== Chromatin modification-related protein EAF6 (EAF6), Saccharomyces cerevisiae [P47128] ==

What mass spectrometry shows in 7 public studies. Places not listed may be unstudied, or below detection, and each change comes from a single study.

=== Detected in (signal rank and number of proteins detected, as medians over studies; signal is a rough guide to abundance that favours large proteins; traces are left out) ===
cultured cells	#2500 of 4100 (5 studies, 980 to 3100)

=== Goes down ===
chromatin fraction of alpha-factor G1-arrested Saccharomyces cerevisiae cells | Zeocin vs untreated, in wild-type cells | 2.3x (n=3)
clarified lysate of Saccharomyces cerevisiae BY4742 cells from log-phase culture | desiccated and rehydrated soluble fraction vs total lysate | 1.5x (n=3)

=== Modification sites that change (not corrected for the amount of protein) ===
S96 phosphorylation (P47128): Saccharomyces cerevisiae cells grown in synthetic dextrose complete medium | rapamycin for 1 h vs untreated, in npr1 deletion cells | 1.6x higher (n=3)